## mexB – Efflux pump membrane transporter in Pseudomonas putida

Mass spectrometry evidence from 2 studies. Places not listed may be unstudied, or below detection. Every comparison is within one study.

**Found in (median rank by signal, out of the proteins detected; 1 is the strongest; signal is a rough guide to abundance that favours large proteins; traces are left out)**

- cultured cells; no. 1300 of 2600 (1 study)

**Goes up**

- 0.5 uM PQQ vs DMSO, start-phase culture — Pseudomonas putida KT2440 cells — 1.5-fold (n=4)
- 50 uM PQQ vs DMSO, start-phase culture — Pseudomonas putida KT2440 cells — 1.5-fold (n=4)

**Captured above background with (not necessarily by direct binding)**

- PQQ6 probe vs native PQQ — Pseudomonas putida KT2440 cells labeled in situ and enriched on streptavidin — 2.9-fold (n=4)
- PQQ2 probe vs native PQQ — Pseudomonas putida KT2440 cells labeled in situ and enriched on streptavidin — 2.7-fold (n=4)